Ubiquitin conjugation factor E4 B (Ube4B), Drosophila melanogaster [Q9VK44]

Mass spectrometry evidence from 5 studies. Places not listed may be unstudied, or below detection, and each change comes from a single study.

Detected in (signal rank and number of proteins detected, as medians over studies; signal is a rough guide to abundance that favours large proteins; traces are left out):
• testis; rank 1600 of 5700 (1 study)
• prepupa; rank 1900 of 6900 (1 study)
• midgut; rank 1500 of 2400 (1 study)
• head; rank 2600 of 5800 (2 studies, 2500 to 2800)
• larva; rank 2600 of 5000 (1 study)